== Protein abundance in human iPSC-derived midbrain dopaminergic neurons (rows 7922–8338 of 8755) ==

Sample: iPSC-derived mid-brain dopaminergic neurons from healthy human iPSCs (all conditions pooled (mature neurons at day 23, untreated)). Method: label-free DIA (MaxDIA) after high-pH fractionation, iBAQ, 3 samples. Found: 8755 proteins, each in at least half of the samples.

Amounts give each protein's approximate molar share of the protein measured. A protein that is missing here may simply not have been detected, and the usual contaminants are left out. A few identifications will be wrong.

Rank,Gene,Description,Share (ppm),Detected in
7922,SYNE3,Nesprin-3,3.6,3/3
7923,IQGAP3,Ras GTPase-activating-like protein IQGAP3,3.6,3/3
7924,ZNF512B,Zinc finger protein 512B,3.6,3/3
7925,USP38,Ubiquitin carboxyl-terminal hydrolase 38,3.6,3/3
7926,RPS6KA6,Ribosomal protein S6 kinase alpha-6,3.6,3/3
7927,CNTN4,Contactin-4,3.6,3/3
7928,ZBTB11,Zinc finger and BTB domain-containing protein 11,3.6,3/3
7929,GPAT3,Glycerol-3-phosphate acyltransferase 3,3.6,3/3
7930,RLF,Zinc finger protein Rlf,3.6,3/3
7931,NSRP1,Nuclear speckle splicing regulatory protein 1,3.6,3/3
7932,RLIM,E3 ubiquitin-protein ligase RLIM,3.6,3/3
7933,GPAM,"Glycerol-3-phosphate acyltransferase 1, mitochondrial",3.6,3/3
7934,NCOA7,Nuclear receptor coactivator 7,3.6,3/3
7935,NSG2,Neuronal vesicle trafficking-associated protein 2,3.6,3/3
7936,DNAJB9,DnaJ homolog subfamily B member 9,3.6,3/3
7937,LRRIQ1,Leucine-rich repeat- and IQ domain-containing protein 1,3.6,3/3
7938,RACGAP1,Rac GTPase-activating protein 1,3.6,3/3
7939,RNASEH2A,Ribonuclease H2 subunit A,3.6,3/3
7940,SGCB,Beta-sarcoglycan,3.6,3/3
7941,AZI2,5-azacytidine-induced protein 2,3.6,3/3
7942,RGMA,Repulsive guidance molecule A,3.6,3/3
7943,ADAT1,tRNA-specific adenosine deaminase 1,3.6,2/3
7944,ALG3,"Dol-P-Man:Man(5)GlcNAc(2)-PP-Dol alpha-1,3-mannosyltransferase",3.6,3/3
7945,CHRDL1,Chordin-like protein 1,3.6,3/3
7946,SCAND1,SCAN domain-containing protein 1,3.6,3/3
7947,NCAPD3,Condensin-2 complex subunit D3,3.6,3/3
7948,ABHD17C,Alpha/beta hydrolase domain-containing protein 17C,3.6,3/3
7949,ZFP90,Zinc finger protein 90 homolog,3.6,3/3
7950,HEXD,Hexosaminidase D,3.6,3/3
7951,SLC25A42,Mitochondrial coenzyme A transporter SLC25A42,3.6,3/3
7952,CYB5D2,Neuferricin,3.5,3/3
7953,FAM210A,Protein FAM210A,3.5,3/3
7954,FOXA2,Hepatocyte nuclear factor 3-beta,3.5,3/3
7955,BRPF1,Peregrin,3.5,3/3
7956,SALL1,Sal-like protein 1,3.5,3/3
7957,TACC1,Transforming acidic coiled-coil-containing protein 1,3.5,3/3
7958,ZDHHC18,Palmitoyltransferase ZDHHC18,3.5,3/3
7959,MYOF,Myoferlin,3.5,3/3
7960,ZFC3H1,Zinc finger C3H1 domain-containing protein,3.5,3/3
7961,BTBD10,BTB/POZ domain-containing protein 10,3.5,3/3
7962,ANKLE1,Ankyrin repeat and LEM domain-containing protein 1,3.5,3/3
7963,NETO2,Neuropilin and tolloid-like protein 2,3.5,3/3
7964,ZNF616/ZNF677,Zinc finger protein 616,3.5,3/3
7965,ARMCX5,Armadillo repeat-containing X-linked protein 5,3.5,3/3
7966,CGN,Cingulin,3.5,3/3
7967,JUND,Transcription factor JunD,3.5,3/3
7968,AMMECR1L,AMMECR1-like protein,3.5,3/3
7969,DEGS1,Sphingolipid delta(4)-desaturase DES1,3.5,2/3
7970,MTPAP,"Poly(A) RNA polymerase, mitochondrial",3.5,3/3
7971,EEPD1,Endonuclease/exonuclease/phosphatase family domain-containing protein 1,3.5,3/3
7972,THAP12,52 kDa repressor of the inhibitor of the protein kinase,3.5,3/3
7973,ZNF827,Zinc finger protein 827,3.5,3/3
7974,HUS1,Checkpoint protein HUS1,3.5,3/3
7975,CEP250,Centrosome-associated protein CEP250,3.5,3/3
7976,ATP4A,Potassium-transporting ATPase alpha chain 1,3.4,3/3
7977,DCBLD1,"Discoidin, CUB and LCCL domain-containing protein 1",3.4,3/3
7978,P3H3,Prolyl 3-hydroxylase 3,3.4,3/3
7979,NEDD9,Enhancer of filamentation 1,3.4,3/3
7980,ZNF639,Zinc finger protein 639,3.4,3/3
7981,TRO,Trophinin,3.4,3/3
7982,TOMM7,Mitochondrial import receptor subunit TOM7 homolog,3.4,2/3
7983,KANSL2,KAT8 regulatory NSL complex subunit 2,3.4,3/3
7984,RPUSD4,"Pseudouridylate synthase RPUSD4, mitochondrial",3.4,3/3
7985,USP49,Ubiquitin carboxyl-terminal hydrolase 49,3.4,3/3
7986,ZFR2,Zinc finger RNA-binding protein 2,3.4,3/3
7987,ABRAXAS1,BRCA1-A complex subunit Abraxas 1,3.4,3/3
7988,HSP90AA2P,Heat shock protein HSP 90-alpha A2,3.4,3/3
7989,ZNF592,Zinc finger protein 592,3.4,3/3
7990,AP3S2,AP-3 complex subunit sigma-2,3.4,3/3
7991,SIMC1,SUMO-interacting motif-containing protein 1,3.4,3/3
7992,RUSC1,AP-4 complex accessory subunit RUSC1,3.4,3/3
7993,RALGDS,Ral guanine nucleotide dissociation stimulator,3.4,3/3
7994,COQ8B,"Atypical kinase COQ8B, mitochondrial",3.3,3/3
7995,ZNF703,Zinc finger protein 703,3.3,3/3
7996,ADGRB2,Adhesion G protein-coupled receptor B2,3.3,3/3
7997,OSBPL3,Oxysterol-binding protein-related protein 3,3.3,3/3
7998,MBD5,Methyl-CpG-binding domain protein 5,3.3,3/3
7999,LRRC8B,Volume-regulated anion channel subunit LRRC8B,3.3,3/3
8000,SCN2A,Sodium channel protein type 2 subunit alpha,3.3,3/3
8001,CARMIL2,"Capping protein, Arp2/3 and myosin-I linker protein 2",3.3,3/3
8002,SEMA3E,Semaphorin-3E,3.3,2/3
8003,CCPG1,Cell cycle progression protein 1,3.3,3/3
8004,ZNF250,Zinc finger protein 250,3.3,3/3
8005,POU2F1,"POU domain, class 2, transcription factor 1",3.3,3/3
8006,WDTC1,WD and tetratricopeptide repeats protein 1,3.3,3/3
8007,CRACR2A,EF-hand calcium-binding domain-containing protein 4B,3.3,3/3
8008,TULP4,Tubby-related protein 4,3.3,3/3
8009,ING2,Inhibitor of growth protein 2,3.3,3/3
8010,IGSF9B,Protein turtle homolog B,3.3,3/3
8011,DLGAP1,Disks large-associated protein 1,3.3,3/3
8012,RNF145,RING finger protein 145,3.3,3/3
8013,IFT70A,Intraflagellar transport protein 70A,3.3,3/3
8014,RBM23,Probable RNA-binding protein 23,3.3,2/3
8015,SDCCAG8,Serologically defined colon cancer antigen 8,3.3,2/3
8016,PLEKHG1,Pleckstrin homology domain-containing family G member 1,3.3,3/3
8017,STXBP4,Syntaxin-binding protein 4,3.3,3/3
8018,CCSER2,Serine-rich coiled-coil domain-containing protein 2,3.3,3/3
8019,MAGEE1,Melanoma-associated antigen E1,3.3,3/3
8020,SPART,Spartin,3.3,3/3
8021,LRP1B,Low-density lipoprotein receptor-related protein 1B,3.3,3/3
8022,CNTN6,Contactin-6,3.3,3/3
8023,RNF34,E3 ubiquitin-protein ligase RNF34,3.3,3/3
8024,S100PBP,S100P-binding protein,3.3,3/3
8025,F2R,Proteinase-activated receptor 1,3.3,3/3
8026,DCN,Decorin,3.3,3/3
8027,HGSNAT,Heparan-alpha-glucosaminide N-acetyltransferase,3.3,3/3
8028,CEP128,Centrosomal protein of 128 kDa,3.3,3/3
8029,ATG2A,Autophagy-related protein 2 homolog A,3.3,3/3
8030,ERVK3-1,Endogenous retrovirus group K3 member 1,3.2,3/3
8031,PDCD7,Programmed cell death protein 7,3.2,3/3
8032,FREM3,FRAS1-related extracellular matrix protein 3,3.2,3/3
8033,LDB2,LIM domain-binding protein 2,3.2,3/3
8034,SENP1,Sentrin-specific protease 1,3.2,3/3
8035,TRAM1L1,Translocating chain-associated membrane protein 1-like 1,3.2,3/3
8036,NHS,Actin remodeling regulator NHS,3.2,3/3
8037,GSE1,Genetic suppressor element 1,3.2,3/3
8038,NFIC,Nuclear factor 1 C-type,3.2,3/3
8039,FAM76A,Protein FAM76A,3.2,3/3
8040,CAPN10,Calpain-10,3.2,3/3
8041,DUS1L,tRNA-dihydrouridine(16/17) synthase [NAD(P)(+)]-like,3.2,3/3
8042,SUPT3H,Transcription initiation protein SPT3 homolog,3.2,2/3
8043,MOCS1,Molybdenum cofactor biosynthesis protein 1,3.2,3/3
8044,RFX5,DNA-binding protein RFX5,3.2,3/3
8045,TBC1D22B,TBC1 domain family member 22B,3.2,3/3
8046,ERO1B,ERO1-like protein beta,3.2,3/3
8047,COL6A5,Collagen alpha-5(VI) chain,3.2,3/3
8048,CYP7B1,Cytochrome P450 7B1,3.2,3/3
8049,SS18L2,SS18-like protein 2,3.2,2/3
8050,CEP350,Centrosome-associated protein 350,3.2,3/3
8051,C4A,Complement C4-A,3.2,3/3
8052,MAST4,Microtubule-associated serine/threonine-protein kinase 4,3.2,3/3
8053,STON1,Stonin-1,3.2,3/3
8054,DALRD3,DALR anticodon-binding domain-containing protein 3,3.2,3/3
8055,POU6F2,"POU domain, class 6, transcription factor 2",3.1,3/3
8056,ZNF711,Zinc finger protein 711,3.1,3/3
8057,ARHGEF6,Rho guanine nucleotide exchange factor 6,3.1,3/3
8058,CAST,Calpastatin,3.1,3/3
8059,MFAP2,Microfibrillar-associated protein 2,3.1,3/3
8060,SEMA5B,Semaphorin-5B,3.1,3/3
8061,KCNN3/KCNN2,Small conductance calcium-activated potassium channel protein 3,3.1,3/3
8062,FSTL1,Follistatin-related protein 1,3.1,3/3
8063,MEX3D,RNA-binding protein MEX3D,3.1,3/3
8064,ITPR2,"Inositol 1,4,5-trisphosphate-gated calcium channel ITPR2",3.1,3/3
8065,FDX1,"Adrenodoxin, mitochondrial",3.1,3/3
8066,CLIP4,CAP-Gly domain-containing linker protein 4,3.1,3/3
8067,GNPTG,N-acetylglucosamine-1-phosphotransferase subunit gamma,3.1,3/3
8068,ST6GAL1,"Beta-galactoside alpha-2,6-sialyltransferase 1",3.1,3/3
8069,SAMD12,Sterile alpha motif domain-containing protein 12,3.1,3/3
8070,CCDC28B,Coiled-coil domain-containing protein 28B,3.1,3/3
8071,HCFC2,Host cell factor 2,3.1,3/3
8072,TASOR2,Protein TASOR 2,3.1,3/3
8073,RAI2,Retinoic acid-induced protein 2,3.1,3/3
8074,FLYWCH1,FLYWCH-type zinc finger-containing protein 1,3.1,3/3
8075,BAIAP3,BAI1-associated protein 3,3.1,3/3
8076,STRADA,STE20-related kinase adapter protein alpha,3.1,2/3
8077,CHEK1,Serine/threonine-protein kinase Chk1,3.1,3/3
8078,METRNL,Meteorin-like protein,3.1,3/3
8079,DNAJC27,DnaJ homolog subfamily C member 27,3.1,3/3
8080,RBM45,RNA-binding protein 45,3.1,3/3
8081,MEF2D,Myocyte-specific enhancer factor 2D,3,3/3
8082,ADARB2,Double-stranded RNA-specific editase B2,3,3/3
8083,POM121,Nuclear envelope pore membrane protein POM 121,3,3/3
8084,KLHL1,Kelch-like protein 1,3,3/3
8085,AUTS2,Autism susceptibility gene 2 protein,3,3/3
8086,ATF7,Cyclic AMP-dependent transcription factor ATF-7,3,2/3
8087,TXNDC15,Thioredoxin domain-containing protein 15,3,3/3
8088,ADAM9,Disintegrin and metalloproteinase domain-containing protein 9,3,3/3
8089,DUSP28,Dual specificity phosphatase 28,3,3/3
8090,TENM1,Teneurin-1,3,3/3
8091,SCN9A,Sodium channel protein type 9 subunit alpha,3,3/3
8092,TYRO3,Tyrosine-protein kinase receptor TYRO3,3,3/3
8093,TANC1,Protein TANC1,3,3/3
8094,ZNF691,Zinc finger protein 691,3,3/3
8095,ZNF330,Zinc finger protein 330,3,3/3
8096,USP29,Ubiquitin carboxyl-terminal hydrolase 29,3,3/3
8097,FBXW2,F-box/WD repeat-containing protein 2,3,3/3
8098,DOCK10,Dedicator of cytokinesis protein 10,2.9,3/3
8099,PPP1R26,Protein phosphatase 1 regulatory subunit 26,2.9,3/3
8100,CRHBP,Corticotropin-releasing factor-binding protein,2.9,2/3
8101,ARHGAP24,Rho GTPase-activating protein 24,2.9,3/3
8102,MTHFD2L,"Bifunctional methylenetetrahydrofolate dehydrogenase/cyclohydrolase 2, mitochondrial",2.9,3/3
8103,FZD3,Frizzled-3,2.9,3/3
8104,FYCO1,FYVE and coiled-coil domain-containing protein 1,2.9,3/3
8105,ADAM11,Disintegrin and metalloproteinase domain-containing protein 11,2.9,3/3
8106,NBEAL1,Neurobeachin-like protein 1,2.9,3/3
8107,MAF1,Repressor of RNA polymerase III transcription MAF1 homolog,2.9,3/3
8108,ZNF444,Zinc finger protein 444,2.9,3/3
8109,CYP2U1,Cytochrome P450 2U1,2.9,3/3
8110,TSHZ2,Teashirt homolog 2,2.9,3/3
8111,CDH24,Cadherin-24,2.9,3/3
8112,PDE1C,"Dual specificity calcium/calmodulin-dependent 3',5'-cyclic nucleotide phosphodiesterase 1C",2.9,3/3
8113,SRRM3,Serine/arginine repetitive matrix protein 3,2.9,3/3
8114,ZC3H8,Zinc finger CCCH domain-containing protein 8,2.9,3/3
8115,IGDCC4,Immunoglobulin superfamily DCC subclass member 4,2.9,3/3
8116,COL10A1,Collagen alpha-1(X) chain,2.9,3/3
8117,ADH7,All-trans-retinol dehydrogenase [NAD(+)] ADH7,2.9,3/3
8118,SUPT20HL1/SUPT20HL2,Transcription factor SPT20 homolog-like 1,2.9,3/3
8119,MTRF1,"Peptide chain release factor 1, mitochondrial",2.9,3/3
8120,DNAJC1,DnaJ homolog subfamily C member 1,2.9,3/3
8121,TAF3,Transcription initiation factor TFIID subunit 3,2.9,3/3
8122,DOCK8,Dedicator of cytokinesis protein 8,2.9,3/3
8123,EVPL,Envoplakin,2.9,3/3
8124,NTN3,Netrin-3,2.9,3/3
8125,STK10,Serine/threonine-protein kinase 10,2.9,3/3
8126,CIAO2B,Cytosolic iron-sulfur assembly component 2B,2.9,2/3
8127,SLC16A2,Monocarboxylate transporter 8,2.9,3/3
8128,KCNB1,Potassium voltage-gated channel subfamily B member 1,2.9,3/3
8129,IRAK1,Interleukin-1 receptor-associated kinase 1,2.9,2/3
8130,SLU7,Pre-mRNA-splicing factor SLU7,2.9,3/3
8131,FBXW5,F-box/WD repeat-containing protein 5,2.8,3/3
8132,ZSWIM5,Zinc finger SWIM domain-containing protein 5,2.8,3/3
8133,UBE3D,E3 ubiquitin-protein ligase E3D,2.8,3/3
8134,ZNF229,Zinc finger protein 229,2.8,3/3
8135,DUSP19,Dual specificity protein phosphatase 19,2.8,3/3
8136,SMURF1,E3 ubiquitin-protein ligase SMURF1,2.8,3/3
8137,SELENOM,Selenoprotein M,2.8,3/3
8138,LRP2,Low-density lipoprotein receptor-related protein 2,2.8,3/3
8139,PALD1,Paladin,2.8,2/3
8140,DOC2B,Double C2-like domain-containing protein beta,2.8,3/3
8141,RIOK3,Serine/threonine-protein kinase RIO3,2.8,3/3
8142,SCAF11,Protein SCAF11,2.8,3/3
8143,TMPRSS13,Transmembrane protease serine 13,2.8,3/3
8144,DCAF10,DDB1- and CUL4-associated factor 10,2.8,3/3
8145,KANSL3,KAT8 regulatory NSL complex subunit 3,2.8,3/3
8146,ABCC12,ATP-binding cassette sub-family C member 12,2.8,3/3
8147,NFKBIL1,NF-kappa-B inhibitor-like protein 1,2.8,3/3
8148,ZNF189,Zinc finger protein 189,2.8,3/3
8149,ASB3,Ankyrin repeat and SOCS box protein 3,2.8,3/3
8150,ATXN1,Ataxin-1,2.8,3/3
8151,CFAP97,Cilia- and flagella-associated protein 97,2.8,3/3
8152,FOXO3,Forkhead box protein O3,2.8,3/3
8153,ACSM5,"Acyl-coenzyme A synthetase ACSM5, mitochondrial",2.8,3/3
8154,SMG5,Nonsense-mediated mRNA decay factor SMG5,2.8,3/3
8155,DIXDC1,Dixin,2.8,3/3
8156,OTOGL,Otogelin-like protein,2.8,3/3
8157,UNC80,Protein unc-80 homolog,2.8,3/3
8158,MCRS1,Microspherule protein 1,2.7,3/3
8159,FUT9,4-galactosyl-N-acetylglucosaminide 3-alpha-L-fucosyltransferase 9,2.7,3/3
8160,PHF12,PHD finger protein 12,2.7,3/3
8161,COL5A3,Collagen alpha-3(V) chain,2.7,3/3
8162,USP42,Ubiquitin carboxyl-terminal hydrolase 42,2.7,3/3
8163,PCDHA2,Protocadherin alpha-2,2.7,3/3
8164,DNMBP,Dynamin-binding protein,2.7,3/3
8165,SSBP2,Single-stranded DNA-binding protein 2,2.7,3/3
8166,STARD9,StAR-related lipid transfer protein 9,2.7,3/3
8167,KCTD18,BTB/POZ domain-containing protein KCTD18,2.7,3/3
8168,KDM3A,Lysine-specific demethylase 3A,2.7,3/3
8169,THAP9,DNA transposase THAP9,2.7,3/3
8170,ATG4C,Cysteine protease ATG4C,2.7,3/3
8171,PARP4,Protein mono-ADP-ribosyltransferase PARP4,2.7,3/3
8172,USP28,Ubiquitin carboxyl-terminal hydrolase 28,2.7,3/3
8173,MAP4K2,Mitogen-activated protein kinase kinase kinase kinase 2,2.7,3/3
8174,KIF4A/KIF4B,Chromosome-associated kinesin KIF4A,2.7,3/3
8175,SEMA3D,Semaphorin-3D,2.7,3/3
8176,ATP11A,Phospholipid-transporting ATPase IH,2.7,3/3
8177,ZNF354C,Zinc finger protein 354C,2.7,3/3
8178,HPS5,BLOC-2 complex member HPS5,2.7,3/3
8179,DVL1,Segment polarity protein dishevelled homolog DVL-1,2.7,3/3
8180,RRP36,Ribosomal RNA processing protein 36 homolog,2.7,3/3
8181,CRYBG3,Very large A-kinase anchor protein,2.7,3/3
8182,KIF20B,Kinesin-like protein KIF20B,2.7,3/3
8183,PDE1A,"Dual specificity calcium/calmodulin-dependent 3',5'-cyclic nucleotide phosphodiesterase 1A",2.7,3/3
8184,TANGO2,Transport and Golgi organization protein 2 homolog,2.7,3/3
8185,ZSCAN9,Zinc finger and SCAN domain-containing protein 9,2.7,3/3
8186,TLL1,Tolloid-like protein 1,2.7,3/3
8187,ZNF195,Zinc finger protein 195,2.7,3/3
8188,MYO15A,Unconventional myosin-XV,2.7,3/3
8189,IFT57,Intraflagellar transport protein 57 homolog,2.7,3/3
8190,DNAH2,Dynein axonemal heavy chain 2,2.7,3/3
8191,NFXL1,NF-X1-type zinc finger protein NFXL1,2.7,3/3
8192,FAM200A,Protein FAM200A,2.6,2/3
8193,FSIP1,Fibrous sheath-interacting protein 1,2.6,3/3
8194,PPFIBP2,Liprin-beta-2,2.6,3/3
8195,SPIRE2,Protein spire homolog 2,2.6,3/3
8196,PCDHGA11/PCDHGA5,Protocadherin gamma-A11,2.6,3/3
8197,RPGRIP1L,Protein fantom,2.6,3/3
8198,HPS1,BLOC-3 complex member HPS1,2.6,2/3
8199,ATG4A,Cysteine protease ATG4A,2.6,3/3
8200,KATNIP,Katanin-interacting protein,2.6,3/3
8201,DNAH10,Dynein axonemal heavy chain 10,2.6,3/3
8202,DPY19L4,Probable C-mannosyltransferase DPY19L4,2.6,3/3
8203,CEP162,Centrosomal protein of 162 kDa,2.6,3/3
8204,GREM2,Gremlin-2,2.6,3/3
8205,SCML4,Sex comb on midleg-like protein 4,2.6,3/3
8206,SHKBP1,SH3KBP1-binding protein 1,2.6,3/3
8207,PPDPF,Pancreatic progenitor cell differentiation and proliferation factor,2.6,3/3
8208,ADGRB1,Adhesion G protein-coupled receptor B1,2.6,3/3
8209,ARMCX4,Armadillo repeat-containing X-linked protein 4,2.6,3/3
8210,DAAM2,Disheveled-associated activator of morphogenesis 2,2.6,3/3
8211,PLD2,Phospholipase D2,2.6,3/3
8212,NPDC1,Neural proliferation differentiation and control protein 1,2.6,3/3
8213,NOB1,RNA-binding protein NOB1,2.6,3/3
8214,IRS1,Insulin receptor substrate 1,2.6,3/3
8215,HAUS3,HAUS augmin-like complex subunit 3,2.6,3/3
8216,SLITRK4,SLIT and NTRK-like protein 4,2.6,3/3
8217,GIGYF1,GRB10-interacting GYF protein 1,2.6,3/3
8218,ZNF131,Zinc finger protein 131,2.6,3/3
8219,SERGEF,Secretion-regulating guanine nucleotide exchange factor,2.6,3/3
8220,SKIL,Ski-like protein,2.6,3/3
8221,SLC9A8,Sodium/hydrogen exchanger 8,2.6,3/3
8222,PIK3IP1,Phosphoinositide-3-kinase-interacting protein 1,2.6,3/3
8223,MAML3,Mastermind-like protein 3,2.5,3/3
8224,ZRSR2P1,U2 small nuclear ribonucleoprotein auxiliary factor 35 kDa subunit-related protein 1,2.5,3/3
8225,ZMYM1,Zinc finger MYM-type protein 1,2.5,3/3
8226,NAAA,N-acylethanolamine-hydrolyzing acid amidase,2.5,2/3
8227,FAM131A,Protein FAM131A,2.5,2/3
8228,ARV1,Protein ARV1,2.5,2/3
8229,CDK5RAP2,CDK5 regulatory subunit-associated protein 2,2.5,3/3
8230,INTS6L,Integrator complex subunit 6-like,2.5,3/3
8231,TAGLN,Transgelin,2.5,3/3
8232,NUDT6,Nucleoside diphosphate-linked moiety X motif 6,2.5,3/3
8233,KIAA1586,E3 SUMO-protein ligase KIAA1586,2.5,3/3
8234,CNTLN,Centlein,2.5,3/3
8235,ZNF839,Zinc finger protein 839,2.5,3/3
8236,KLHL29,Kelch-like protein 29,2.5,3/3
8237,BRWD1,Bromodomain and WD repeat-containing protein 1,2.5,3/3
8238,CAMTA2,Calmodulin-binding transcription activator 2,2.5,3/3
8239,SLC4A2,Anion exchange protein 2,2.5,3/3
8240,WASHC2A,WASH complex subunit 2A,2.5,3/3
8241,DNAH9,Dynein axonemal heavy chain 9,2.5,3/3
8242,HIPK2/HIPK1,Homeodomain-interacting protein kinase 2,2.5,3/3
8243,FOXJ3,Forkhead box protein J3,2.5,2/3
8244,ZNF451,E3 SUMO-protein ligase ZNF451,2.4,3/3
8245,PCNX2,Pecanex-like protein 2,2.4,2/3
8246,MTUS1,Microtubule-associated tumor suppressor 1,2.4,3/3
8247,MBP,Myelin basic protein,2.4,3/3
8248,TSEN54,tRNA-splicing endonuclease subunit Sen54,2.4,3/3
8249,BMP2K,BMP-2-inducible protein kinase,2.4,3/3
8250,ADAMTS15,A disintegrin and metalloproteinase with thrombospondin motifs 15,2.4,3/3
8251,LXN,Latexin,2.4,2/3
8252,ADAM15,Disintegrin and metalloproteinase domain-containing protein 15,2.4,3/3
8253,SLC7A14,Solute carrier family 7 member 14,2.4,3/3
8254,BCAR3,Breast cancer anti-estrogen resistance protein 3,2.4,3/3
8255,ZMYM6,Zinc finger MYM-type protein 6,2.4,3/3
8256,FBXW10/FBXW10B,F-box/WD repeat-containing protein 10,2.4,3/3
8257,SEMA4B,Semaphorin-4B,2.4,3/3
8258,TSPOAP1,Peripheral-type benzodiazepine receptor-associated protein 1,2.4,3/3
8259,SNX16,Sorting nexin-16,2.4,3/3
8260,ZSCAN26,Zinc finger and SCAN domain-containing protein 26,2.4,3/3
8261,NYNRIN,Protein NYNRIN,2.4,3/3
8262,CASC3,Protein CASC3,2.3,3/3
8263,CALHM5,Calcium homeostasis modulator protein 5,2.3,3/3
8264,ABCA8,ABC-type organic anion transporter ABCA8,2.3,3/3
8265,RNF10,E3 ubiquitin-protein ligase RNF10,2.3,2/3
8266,JMJD1C,Probable JmjC domain-containing histone demethylation protein 2C,2.3,3/3
8267,KMT2C,Histone-lysine N-methyltransferase 2C,2.3,3/3
8268,FOXP4,Forkhead box protein P4,2.3,3/3
8269,DLL3,Delta-like protein 3,2.3,3/3
8270,FAM13C,Protein FAM13C,2.3,3/3
8271,NEU3,Sialidase-3,2.3,3/3
8272,SPATA7,Spermatogenesis-associated protein 7,2.3,3/3
8273,TRIM4,E3 ubiquitin-protein ligase TRIM4,2.3,3/3
8274,FLRT3,Leucine-rich repeat transmembrane protein FLRT3,2.3,3/3
8275,EPB41L4B,Band 4.1-like protein 4B,2.3,3/3
8276,MANEAL,"Glycoprotein endo-alpha-1,2-mannosidase-like protein",2.3,3/3
8277,KCNC1,Voltage-gated potassium channel KCNC1,2.3,3/3
8278,KDM8,Bifunctional peptidase and arginyl-hydroxylase JMJD5,2.3,3/3
8279,PDLIM2,PDZ and LIM domain protein 2,2.3,3/3
8280,HOXB4,Homeobox protein Hox-B4,2.3,3/3
8281,MED9,Mediator of RNA polymerase II transcription subunit 9,2.3,3/3
8282,AFF3,AF4/FMR2 family member 3,2.3,3/3
8283,PAQR9,Membrane progestin receptor epsilon,2.3,3/3
8284,PPM1J,Protein phosphatase 1J,2.3,3/3
8285,WSB2,WD repeat and SOCS box-containing protein 2,2.3,2/3
8286,SLC11A2,Natural resistance-associated macrophage protein 2,2.3,3/3
8287,CACNA1B,Voltage-dependent N-type calcium channel subunit alpha-1B,2.3,3/3
8288,MAP3K12,Mitogen-activated protein kinase kinase kinase 12,2.2,3/3
8289,KHNYN,Protein KHNYN,2.2,3/3
8290,KIF23,Kinesin-like protein KIF23,2.2,3/3
8291,HPCA,Neuron-specific calcium-binding protein hippocalcin,2.2,2/3
8292,CASKIN2,Caskin-2,2.2,3/3
8293,ALMS1,Centrosome-associated protein ALMS1,2.2,3/3
8294,NDE1,Nuclear distribution protein nudE homolog 1,2.2,2/3
8295,ABI1,Abl interactor 1,2.2,3/3
8296,NDST1,Bifunctional heparan sulfate N-deacetylase/N-sulfotransferase 1,2.2,3/3
8297,CNTNAP3/CNTNAP3B,Contactin-associated protein-like 3,2.2,3/3
8298,MIEF2,Mitochondrial dynamics protein MID49,2.2,3/3
8299,CAPRIN2,Caprin-2,2.2,3/3
8300,TECTA,Alpha-tectorin,2.2,3/3
8301,RAPGEF5,Rap guanine nucleotide exchange factor 5,2.2,3/3
8302,CCDC12,Coiled-coil domain-containing protein 12,2.2,3/3
8303,DSG2,Desmoglein-2,2.2,3/3
8304,TMEM67,Meckelin,2.2,3/3
8305,EHD2,EH domain-containing protein 2,2.2,3/3
8306,LRRC8C,Volume-regulated anion channel subunit LRRC8C,2.2,3/3
8307,NR2C1,Nuclear receptor subfamily 2 group C member 1,2.2,2/3
8308,AMT,"Aminomethyltransferase, mitochondrial",2.2,2/3
8309,MID2,Probable E3 ubiquitin-protein ligase MID2,2.2,3/3
8310,EPS8L2,Epidermal growth factor receptor kinase substrate 8-like protein 2,2.2,3/3
8311,NUDT15,Nucleotide triphosphate diphosphatase NUDT15,2.2,3/3
8312,SENP6,Sentrin-specific protease 6,2.2,3/3
8313,CTNNAL1,Alpha-catulin,2.2,3/3
8314,USP21,Ubiquitin carboxyl-terminal hydrolase 21,2.2,2/3
8315,NIPA1,Magnesium transporter NIPA1,2.1,3/3
8316,YBX2,Y-box-binding protein 2,2.1,3/3
8317,COL6A6,Collagen alpha-6(VI) chain,2.1,3/3
8318,TBC1D12,TBC1 domain family member 12,2.1,3/3
8319,THSD4,Thrombospondin type-1 domain-containing protein 4,2.1,3/3
8320,DCAF12,DDB1- and CUL4-associated factor 12,2.1,3/3
8321,SFRP1,Secreted frizzled-related protein 1,2.1,3/3
8322,POTEI,POTE ankyrin domain family member I,2.1,3/3
8323,ICE1,Little elongation complex subunit 1,2.1,3/3
8324,THBS1,Thrombospondin-1,2.1,3/3
8325,PKNOX1,Homeobox protein PKNOX1,2.1,3/3
8326,DOCK2,Dedicator of cytokinesis protein 2,2.1,3/3
8327,FAM184A,Protein FAM184A,2.1,3/3
8328,ANKRD13B,Ankyrin repeat domain-containing protein 13B,2.1,3/3
8329,TUBGCP6,Gamma-tubulin complex component 6,2.1,3/3
8330,DNAH14,Dynein axonemal heavy chain 14,2.1,2/3
8331,STN1,CST complex subunit STN1,2.1,3/3
8332,TRMT61B,"tRNA (adenine(58)-N(1))-methyltransferase, mitochondrial",2.1,3/3
8333,TSEN2,tRNA-splicing endonuclease subunit Sen2,2.1,3/3
8334,TET3,Methylcytosine dioxygenase TET3,2.1,3/3
8335,SPC25,Kinetochore protein Spc25,2.1,2/3
8336,MED26,Mediator of RNA polymerase II transcription subunit 26,2.1,3/3
8337,ACTN2,Alpha-actinin-2,2.1,3/3
8338,ELL,RNA polymerase II elongation factor ELL,2.1,3/3